Title: hil-4, Histone H1.4 in Caenorhabditis elegans

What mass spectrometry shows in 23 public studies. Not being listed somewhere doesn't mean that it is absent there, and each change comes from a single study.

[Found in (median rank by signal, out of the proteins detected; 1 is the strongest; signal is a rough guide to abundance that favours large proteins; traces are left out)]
L4 larva | rank 760 of 6000 (1 study)
germline | rank 390 of 720 (1 study)
gonad | rank 740 of 2500 (1 study)
young adult | rank 1300 of 5200 (2 studies, 1100 to 1400)
gravid adult | rank 1100 of 3400 (1 study)
whole body | rank 1500 of 5100 (5 studies, 540 to 2300)
adult worm | rank 920 of 1900 (1 study)
whole animal | rank 1700 of 5000 (3 studies, 1500 to 1800)
whole organism | rank 1800 of 4100 (6 studies, 970 to 2400)

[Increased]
single whole adult Caenorhabditis elegans worms; adult day 10 vs adult day 5: 4.7-fold (n=10)

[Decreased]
single whole adult Caenorhabditis elegans worms; adult day 5 vs adult day 1: 3.1-fold (n=11)
insoluble protein aggregates from Caenorhabditis elegans; day 6 vs day 0, wild type: 2.9-fold (n=3)
whole adult C. elegans worms; day 5 vs day 1 of adulthood, wild type: 4.6-fold (n=4)
whole adult C. elegans worms; daf-2(e1370) vs wild type, both at day 15 of adulthood: 21-fold (n=4)

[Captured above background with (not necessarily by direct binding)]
streptavidin pull-downs from young adult Caenorhabditis elegans with transgenes expressed in body wall muscle; UNC-45-miniTurbo proximity labelling vs UNC-45-FLAG negative control: quantified only in UNC-45 miniTurbo (n=5)

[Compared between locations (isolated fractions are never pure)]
Caenorhabditis elegans; gonad vs intestine, single-worm tissue: quantified only in gonad, 1 worm (n=6)
Caenorhabditis elegans; gonad vs intestine, tissue pooled from five worms: quantified only in gonad, 5 worms (n=4)